**CHLRE_16g687966v5 SAM domain-containing protein in Chlamydomonas reinhardtii**

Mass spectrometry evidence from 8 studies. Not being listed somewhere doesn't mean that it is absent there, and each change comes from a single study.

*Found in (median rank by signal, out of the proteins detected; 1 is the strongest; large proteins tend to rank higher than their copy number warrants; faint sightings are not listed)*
- cultured cells — rank 2000 of 5300 (5 studies, 650 to 4100)

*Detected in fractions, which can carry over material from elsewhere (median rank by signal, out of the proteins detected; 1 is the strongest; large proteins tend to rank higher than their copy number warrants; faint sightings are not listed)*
- cultured cells, cilia — rank 40 of 820 (1 study)
- cultured cells, extracellular vesicles — rank 79 of 1400 (1 study)
- cilia — rank 260 of 1100 (1 study)